Title: Arabidopsis thaliana PRP40C (Pre-mRNA-processing protein 40C)

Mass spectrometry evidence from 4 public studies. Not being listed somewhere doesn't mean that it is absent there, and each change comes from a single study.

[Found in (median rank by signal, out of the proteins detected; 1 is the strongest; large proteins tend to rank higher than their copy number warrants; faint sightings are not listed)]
whole plant: no. 4800 of 10000 (1 study)

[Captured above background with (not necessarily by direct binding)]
streptavidin pull-downs from 10-day-old Arabidopsis thaliana seedlings; ACINUS-TurboID vs TurboID-YFP control: quantified only in ACINUS-TurboID (n=3)
streptavidin pull-downs from 10-day-old Arabidopsis thaliana seedlings; ACINUSΔRSB-TurboID vs TurboID-YFP control: quantified only in ACINUS ΔRSB-TurboID (n=3)
streptavidin pull-downs from 10-day-old Arabidopsis thaliana seedlings; PININ-TurboID vs TurboID-YFP control: quantified only in PININ-TurboID (n=3)
streptavidin pull-downs from 10-day-old Arabidopsis thaliana seedlings; SR45-TurboID vs TurboID-YFP control: quantified only in SR45-TurboID (n=3)
anti-GFP pull-downs from nucleus-enriched extracts of 10-day-old Arabidopsis thaliana seedlings; ACINUS-VENUS-TurboID pull-down vs YFP-TurboID control pull-down: quantified only in ACINUS bait (n=3)
streptavidin pull-downs from biotin-treated Arabidopsis thaliana seedlings expressing TurboID fusions; RSB-TurboID pull-down vs YFP-TurboID control: 6.2× (n=3)